**Homo sapiens Selenoprotein K (SELENOK)**

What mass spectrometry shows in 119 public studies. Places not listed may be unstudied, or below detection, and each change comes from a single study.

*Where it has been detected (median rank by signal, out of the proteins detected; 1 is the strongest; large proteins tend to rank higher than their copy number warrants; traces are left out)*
  hepatocytes	no. 2400 of 5100 (1 study)
  hepatic stellate cells	no. 2700 of 6400 (1 study)
  T-REx-293 cells	no. 3500 of 8900 (1 study)
  SW480 cells	no. 3200 of 7200 (2 studies, 2600 to 3800)
  HT-1080 cells	no. 3200 of 6900 (2 studies, 3000 to 3400)
  aortic endothelial cells	no. 3700 of 8600 (1 study)
  cholangiocytes	no. 3500 of 7500 (1 study)
  CD4+ CAR-T cells	no. 3000 of 5100 (1 study)
  lymphoma cell lines	no. 4000 of 9100 (1 study)
  bone marrow plasma cells	no. 2600 of 3900 (1 study)
  liver endothelial cells	no. 3800 of 8400 (1 study)
  cardiac endothelial cells	no. 3900 of 8400 (1 study)
  monocyte-derived macrophages	no. 3300 of 5800 (1 study)
  U2OS cells	no. 4000 of 8800 (2 studies, 2700 to 5400)
  A431 cells	no. 2900 of 4400 (1 study)
  PANC-1 cells	no. 3800 of 7800 (1 study)
  blood outgrowth endothelial cells	no. 4100 of 8300 (1 study)
  PSN1 cells	no. 4200 of 8900 (1 study)
  intestinal organoid monolayers (Homo sapiens with microbial community)	no. 3600 of 6300 (1 study)
  HUVEC	no. 4300 of 8900 (2 studies, 4300 to 4400)
  T2 cells	no. 3200 of 4700 (1 study)
  HEK293 cells	no. 4100 of 7500 (5 studies, 2800 to 4900)
  endothelial colony forming cells	no. 4300 of 8300 (1 study)
  Jurkat cells	no. 4300 of 8000 (4 studies, 3000 to 5400)
  neural progenitor cells	no. 3900 of 6700 (2 studies, 3000 to 4800)
  brain endothelial cells	no. 4500 of 8500 (1 study)
  intestinal organoid monolayers	no. 3900 of 6300 (1 study)
  HEK293T cells	no. 3900 of 6300 (7 studies, 1800 to 5600)
  HEK293 Flp-In cells	no. 4500 of 8400 (1 study)
  MDA-MB-231 cells	no. 4000 of 6400 (5 studies, 2400 to 6500)
  THP-1 cells	no. 4000 of 6600 (2 studies, 3500 to 4600)
  MCF-7 cells	no. 4300 of 7400 (1 study)
  HEL cells	no. 3700 of 5500 (1 study)
  induced hepatocytes	no. 3900 of 5900 (1 study)
  lung endothelial cells	no. 4800 of 8500 (1 study)
  pleura	no. 3900 of 5500 (1 study)
  MV4-11 cells	no. 4500 of 7400 (3 studies, 3900 to 5200)
  Merkel cell carcinoma xenograft tumor (Homo sapiens with Mus musculus)	no. 5400 of 11000 (1 study)
  liver sinusoidal endothelial cells	no. 4300 of 6800 (1 study)
  kidney endothelial cells	no. 4800 of 8500 (1 study)
  HAP1 cells	no. 4800 of 8100 (4 studies, 4000 to 6400)
  SKM-1 cells	no. 4100 of 6000 (1 study)
  telencephalic organoids	no. 4100 of 5900 (1 study)
  A375 cells	no. 4800 of 8000 (3 studies, 3100 to 5400)
  HCT116 cells	no. 5000 of 8700 (2 studies, 4100 to 5900)
  NCI-H929 cells	no. 5000 of 8500 (1 study)
  skin fibroblasts	no. 4700 of 7300 (2 studies, 3100 to 6300)
  K562 cells	no. 4900 of 7900 (4 studies, 3300 to 5400)
  induced pluripotent stem cells	no. 5000 of 7900 (7 studies, 3300 to 6200)
  trophectoderm-like cells	no. 5200 of 8600 (1 study)
  MelJuSo cells	no. 4600 of 6700 (1 study)
  embryoid bodies	no. 4800 of 7200 (1 study)
  SH-SY5Y cells	no. 5500 of 9400 (5 studies, 4600 to 6400)
  JJN-3 cells	no. 5300 of 8400 (1 study)
  Mast97 cells	no. 5400 of 8700 (1 study)
  HMy2.C1R cells	no. 5100 of 7700 (1 study)
  foreskin fibroblasts	no. 5000 of 7200 (1 study)
  HT-29 cells	no. 5100 of 7500 (1 study)
  WM239A cells	no. 5000 of 7200 (1 study)
  OCI-Ly1 cells	no. 5300 of 7900 (1 study)
  iPSC-derived cardiomyocytes	no. 6300 of 11000 (1 study)
  SEM cells	no. 5500 of 8100 (1 study)
  IMR-90 cells	no. 5500 of 8100 (1 study)
  cultured cancer cells	no. 5600 of 8300 (1 study)
  MAST109 cells	no. 5900 of 8700 (1 study)
  SNU-C5 cells (Homo sapiens with Escherichia coli)	no. 6300 of 9100 (1 study)

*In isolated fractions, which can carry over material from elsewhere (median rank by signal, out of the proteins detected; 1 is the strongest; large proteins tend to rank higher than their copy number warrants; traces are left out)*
  HEK293T cells, REEP5-positive ER membrane vesicles	no. 930 of 3700 (1 study)

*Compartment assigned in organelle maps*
  endoplasmic reticulum	Flp-In 293 cells, HEK293 cells, THP-1 cells, A549 cells
  cytoplasm (UniProt gives endoplasmic reticulum and cell membrane)	MRC-5 cells, fibroblasts

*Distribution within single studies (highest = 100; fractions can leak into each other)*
  COG-LL-332h cells 100, A3 cells 93, COG-LL-402h cells 88, TALL-104 cells 83, down to DND-41 cells 21
  fractions of HEK293T cells: REEP5-positive ER membrane vesicles 100, microsomes 11, whole 9
  fractions of MDA-MB-231 cells: blebbisomes 100, motile vesicles 98, large extracellular vesicles 85, small extracellular vesicles 15

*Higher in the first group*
  primary B cells isolated from human peripheral blood and cultured | EBV infection (7 days) vs uninfected | 2.2x (n=3)
  primary B cells isolated from human peripheral blood and cultured | EBV infection (14 days) vs uninfected | 2.5x (n=3)
  primary B cells isolated from human peripheral blood and cultured | EBV infection (28 days) vs uninfected | 3x (n=3)
  human Calu-3 lung adenocarcinoma cells | alpha variant SARS-CoV-2 (7 days) vs not infected | 1.3x (n=3)
  cultured human cells | FBL knockdown vs scrambled control, 96 h | 1.3x (n=3)
  human GSC456 glioblastoma stem cells | YRDC knockdown vs control knockdown, both in high threonine medium | 1.3x (n=4)
  human HCT116 cells with auxin-inducible degron-tagged UPF1 | auxin-induced UPF1 depletion (18 h) vs DMSO | 1.6x (n=5)
  human HCT116 cells with auxin-inducible degron-tagged UPF1 | auxin-induced UPF1 depletion (24 h) vs DMSO | 2x (n=4)
  human HFF-1 foreskin fibroblasts | HCMV infection (72 h) vs mock, in wild-type cells | 2.9x (n=4)
  human HMC3 microglial cells | Torin2 (24 h) vs DMSO | 1.9x (n=3)
  human Huh7 hepatoma cells | MERS-CoV infection (24 h) vs mock | 1.4x (n=3)
  proliferative early-passage human IMR90 lung fibroblasts | Inflachromene (5 days) vs untreated | 2x (n=3)
  human LX-2 hepatic stellate cell line lysates | TGF-β1 vs untreated | 1.9x (n=6)
  human MiaPaCa-2 pancreatic cancer cells | WEHI-092 (10 µM, 24 h) vs DMSO | 1.5x (n=5)
  human RPE1 cells arrested in G1 with palbociclib | palbociclib 6 days vs 2 days | 1.6x (n=3)
  human SK-MEL-2 melanoma cells | CDS2 knockout vs control sgRNA | 2.2x (n=4)

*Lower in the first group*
  human A431 epidermoid carcinoma cells | gefitinib (48 h) vs untreated, both with control siRNA | 1.3x (n=3)
  human Calu-3 cells | SARS-CoV-2 infection (24 h) vs mock | 1.3x (n=3)
  10-week cortical organoids differentiated from human induced pluripotent stem cells vs human induced pluripotent stem cells (UCLiOO017-A-1 line) | cortical organoids (IDMA medium) vs undifferentiated iPSCs | quantified only in iPSC (n=3)
  cultured human cells (FamC set) | Torin vs DMSO | 1.4x (n=4)
  FACS-sorted erythroid cells from in vitro differentiation of human CD34+ hematopoietic stem and progenitor cells | orthochromatic stage vs polychromatophilic stage | quantified only in Poly (n=4)
  left ventricular myocardium of adult women | non-peripartum cardiomyopathy vs healthy donors | 1.4x (n=4)
  human HEK293 cells | BI03058451 (1 µM, 24 h) vs DMSO | 1.3x (n=3)
  human HEK293 cells | cycloheximide (100 µg/ml, 24 h) vs DMSO | 1.3x (n=3)
  human HEK293 cells | CC-885 (1 µM, 24 h) vs DMSO | 1.4x (n=3)
  hepatic progenitor cells (day 9 of differentiation) derived from human embryonic stem cells | HNF4A DNA-binding domain deletion vs wild type, at day 9 | 1.6x (n=4)
  proliferative early-passage human IMR90 lung fibroblasts | serum starvation (0.01% FBS, 1 day) vs complete medium | 1.6x (n=3)
  human hiPSC-derived Ngn2-induced neurons vs human hiPSCs | Ngn2-induced neurons (18 days) vs hiPSCs | 2.6x (n=2)
  human induced pluripotent stem cells differentiated into keratinocytes in culture | day 17 of differentiation vs day 0 | 1.5x (n=5)
  immortalized human KM155C25 skeletal muscle satellite cells | differentiation day 1 (24 h) vs proliferating myoblasts (day -1) | 1.5x (n=3)
  immortalized human KM155C25 skeletal muscle satellite cells | differentiation day 2 (48 h) vs proliferating myoblasts (day -1) | 1.8x (n=3)
  immortalized human KM155C25 skeletal muscle satellite cells | differentiation day 3 (72 h) vs proliferating myoblasts (day -1) | 2x (n=3)
  immortalized human KM155C25 skeletal muscle satellite cells | differentiation day 4 (96 h) vs proliferating myoblasts (day -1) | 2.5x (n=3)
  human MCF7 breast cancer cells | long-term estrogen-deprived (LTED) vs parental, both serum-starved and unstimulated | quantified only in parental 0 min (n=3)
  human MDA-MB-231 breast cancer cells | palbociclib (7 days) vs DMSO, in serum-containing medium | 1.5x (n=2)
  human high-grade serous ovarian cancer cells | MEK inhibitor (72 h) vs DMSO | 1.6x (n=3)
  human PANC-1 pancreatic cancer cells | RMC-7977 (24 h) vs DMSO | 1.7x (n=3)
  human PANC-1 pancreatic cancer cells | RMC-7977 (168 h) vs DMSO | 2.3x (n=3)
  human PC-3 prostate cancer cells | β-boswellic acid (50 µM, 48 h) vs untreated | 1.8x (n=3)

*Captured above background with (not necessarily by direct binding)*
  GFP pull-downs from human cultured epithelial cells | TXNDC15-GFP pull-down vs control IP | quantified only in TXNDC15-GFP IP (n=2)
  streptavidin pull-downs from human HCT116 cells | RPN11-tag pull-down vs untagged wild-type control, both crosslinked | quantified only in RPN11 bait (n=2)
  Af1521 macrodomain pull-downs from human HEK293T cells expressing YFP-PARP14 vs empty control-bead pull-downs from human HEK293T cells expressing YFP-PARP14 | Af1521 beads vs empty beads, with wild-type PARP14 expressed | 3x (n=5, technical repeats)
  Af1521 macrodomain pull-downs from human HEK293T cells expressing YFP-PARP14 vs empty control-bead pull-downs from human HEK293T cells expressing YFP-PARP14 | Af1521 beads vs empty beads, with macrodomain 1 mutant PARP14 expressed | 4.1x (n=5, technical repeats)
  anti-myc pull-downs from human HEK293T cells | EMC1-myc (Bpa variants) pull-down vs empty vector control | 7.1x (n=4)
  streptavidin pull-downs from human cells with doxycycline-induced NRAS Q61R expression after 14 days of senescence induction | 673A-MA probe pull-down vs DMSO no-probe control | 6.4x (n=4)

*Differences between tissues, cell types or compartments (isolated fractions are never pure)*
  Homo sapiens | liver sinusoidal endothelial cells vs hepatocytes | 4.8x lower (n=3)
  extracellular vesicles from human MDA-MB-231 breast cancer cells | MoVes vs small EVs | 7x higher (n=3)
  Homo sapiens | hSYN1::dTomato+ neurons vs SOX2::EGFP+ progenitors at day 40 | 2.8x lower (n=3)